AKR1B1 – Uncharacterized protein in Canis lupus

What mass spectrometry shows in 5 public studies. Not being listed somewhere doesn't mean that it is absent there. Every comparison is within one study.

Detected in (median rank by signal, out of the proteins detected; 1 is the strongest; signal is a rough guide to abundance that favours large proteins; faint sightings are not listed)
- endothelial colony-forming cells — no. 1500 of 7200 (1 study)
- cerebrospinal fluid — no. 630 of 1000 (1 study)

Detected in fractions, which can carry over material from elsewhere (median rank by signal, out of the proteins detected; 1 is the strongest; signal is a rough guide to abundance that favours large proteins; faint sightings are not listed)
- adipose-derived mesenchymal stem cells, culture medium — no. 200 of 770 (1 study)
- distal colon, mucus — no. 520 of 3600 (1 study)
- ileum, mucus — no. 530 of 3100 (1 study)
- jejunum, mucus — no. 730 of 3500 (1 study)
- duodenum, mucus — no. 900 of 3300 (1 study)
- proximal colon, mucus — no. 900 of 3200 (1 study)

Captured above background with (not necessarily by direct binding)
- streptavidin pull-downs of APEX2 proximity-labelled proteins from MDCK-II cells; Pals1-APEX2-EGFP with H2O2 (0 min) vs no-peroxide control: 8.4× (n=3)

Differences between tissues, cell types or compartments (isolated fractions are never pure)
- pooled cerebrospinal fluid from dogs; SEC fraction 3 vs SEC fraction 5: 38× higher (n=3)